Title: Macaca fascicularis RAP1GAP2 (RAP1 GTPase activating protein 2)

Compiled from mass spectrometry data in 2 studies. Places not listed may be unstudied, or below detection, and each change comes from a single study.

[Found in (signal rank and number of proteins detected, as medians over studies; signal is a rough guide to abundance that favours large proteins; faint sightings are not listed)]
cerebral cortex — rank 1000 of 5300 (1 study)
spinal cord — rank 2100 of 5200 (1 study)

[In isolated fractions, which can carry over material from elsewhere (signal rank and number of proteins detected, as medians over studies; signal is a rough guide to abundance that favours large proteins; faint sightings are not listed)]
cerebral cortex, synaptosomes — rank 2000 of 7900 (1 study)